**Pyruvate carboxylase (PYC2), Candida albicans**

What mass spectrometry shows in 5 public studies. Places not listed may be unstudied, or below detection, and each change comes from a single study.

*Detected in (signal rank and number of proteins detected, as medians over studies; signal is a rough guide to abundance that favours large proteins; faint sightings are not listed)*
cultured cells; rank 290 of 3600 (3 studies, 90 to 300)
bone marrow-derived macrophages (Mus musculus with Candida albicans); rank 900 of 9300 (1 study)

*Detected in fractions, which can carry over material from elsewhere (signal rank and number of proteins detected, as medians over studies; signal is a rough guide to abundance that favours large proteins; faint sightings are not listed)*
biofilm, extracellular vesicles; rank 97 of 400 (1 study)

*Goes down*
Spider medium vs YNB minimal medium, in Candida albicans SC5314 cells: 2.3x (n=4)
gid5 deletion vs wild type, in Candida albicans cells: 1.5x (n=3)
gid4 deletion vs wild type, before copper stress, in Candida albicans cells: 1.6x (n=3)
gid4 deletion vs wild type, 15 min copper stress, in Candida albicans cells: 1.6x (n=3)